Rattus norvegicus Higd2a (HIG1 hypoxia inducible domain family, member 2A) [B2GV65]

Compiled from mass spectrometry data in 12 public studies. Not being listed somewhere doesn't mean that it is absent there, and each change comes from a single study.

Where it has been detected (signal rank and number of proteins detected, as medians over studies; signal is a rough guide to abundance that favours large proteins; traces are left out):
• kidney tubules | no. 1200 of 5900 (1 study)
• glomerulus | no. 1700 of 6200 (1 study)
• cerebral cortex | no. 1600 of 3900 (1 study)
• left ventricle | no. 2300 of 5400 (1 study)
• heart | no. 2000 of 4200 (3 studies, 690 to 2400)
• trigeminal ganglion | no. 2600 of 4800 (1 study)
• right atrium | no. 3200 of 5700 (1 study)
• right ventricle | no. 3400 of 5300 (1 study)
• INS-1E cells | no. 4700 of 10000 (1 study)
• bone marrow mesenchymal stromal cells | no. 4000 of 7300 (1 study)
• left atrium | no. 3700 of 5600 (1 study)
• kidney | no. 4700 of 7600 (2 studies, 4600 to 4800)

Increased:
• membrane-enriched fraction of rat L6 myoblast cell line differentiated into myotubes; 7-day myotubes vs undifferentiated myoblasts: 1.4x (n=3)

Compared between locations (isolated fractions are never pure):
• Rattus norvegicus; tubules vs glomeruli, after ex vivo perifusion: 2.2x higher (n=3)
• heart tissue of rats; left atrium vs left ventricle: 3.7x lower (n=3)